**Mutyh (Adenine DNA glycosylase) in Mus musculus**

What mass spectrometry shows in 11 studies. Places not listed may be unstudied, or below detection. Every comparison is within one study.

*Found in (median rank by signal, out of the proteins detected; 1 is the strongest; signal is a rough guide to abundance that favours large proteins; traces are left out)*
- tendon — no. 950 of 2300 (1 study)
- CGR8 cells — no. 3000 of 6000 (1 study)
- embryonic stem cells — no. 4200 of 6100 (3 studies, 1300 to 5500)

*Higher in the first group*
- B cells purified from lymph nodes of adult C57BL/6 mice; anti-CD40 + IL-4 (40 h) vs naive: 2.6-fold (n=3)
- B cells purified from lymph nodes of adult C57BL/6 mice; anti-IgM (40 h) vs naive: 3.4-fold (n=3)
- B cells purified from lymph nodes of adult C57BL/6 mice; anti-IgM + anti-CD40 (40 h) vs naive: 3.6-fold (n=3)
- B cells purified from lymph nodes of adult C57BL/6 mice; anti-IgM + anti-CD40 + IL-4 (40 h) vs naive: 4.5-fold (n=3)
- B cells purified from lymph nodes of adult C57BL/6 mice; anti-IgM + IL-4 (40 h) vs naive: 4.1-fold (n=3)
- decellularized extracellular matrix of colon from mice; DSS colitis day 80 vs healthy: 3.1-fold (n=5)

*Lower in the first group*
- primary B cells from mouse lymph nodes; activated vs naive: quantified only in Naive (n=3)
- cytoplasmic fraction of bone marrow cells from INR leukemic mice co-cultured with bone marrow endothelial cells; Compound 27 Elovl1 inhibitor (5 days) vs vehicle: 1.9-fold (n=3)
- primary CD4+ T cells from mice transduced with an empty vector; CD3/CD28 activation for 24 h vs non-stimulated, empty vector: 2.3-fold (n=4)
- primary CD4+ T cells from mice transduced with an empty vector; CD3/CD28 activation for 48 h vs non-stimulated, empty vector: 1.8-fold (n=4)
- mouse EPP2 pancreatic cancer cells with doxycycline-induced Cas9; Elp3 knockout vs control, both DMSO: 2.8-fold (n=5)
- mouse EPP2 pancreatic cancer cells with doxycycline-induced Cas9; Ctu1 knockout vs control, both with 50 nM rapamycin: 2.1-fold (n=5)
- mouse EPP2 pancreatic cancer cells with doxycycline-induced Cas9; Elp3 knockout vs control, both with 50 nM rapamycin: 2.3-fold (n=5)
- mouse EPP2 pancreatic cancer cells with doxycycline-induced Cas9; 50 nM rapamycin (40 h) vs DMSO in Ctu1 knockout cells: 1.8-fold (n=5)
- sorted male germ cells from mouse testis; zygotene vs leptotene spermatocytes: 2.6-fold (n=3)